== GLYMA_02G019600 – Uncharacterized protein in Glycine max ==

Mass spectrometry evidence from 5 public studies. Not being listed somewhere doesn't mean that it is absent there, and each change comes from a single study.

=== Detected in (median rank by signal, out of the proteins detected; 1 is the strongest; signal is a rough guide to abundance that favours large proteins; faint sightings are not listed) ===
leaf	#250 of 1800 (3 studies, 240 to 920)
leaf (Glycine max with Tetranychus urticae)	#220 of 840 (1 study)
tofu	#300 of 1300 (1 study)
miso (microbial community with Glycine max)	#310 of 1200 (1 study)
tempeh (microbial community with Glycine max)	#650 of 1100 (1 study)
radicle	#1300 of 3100 (1 study)

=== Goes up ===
low phosphate vs high phosphate — first trifoliate leaves of soybean (Williams 82) seedlings grown hydroponically — 1.7x (n=3)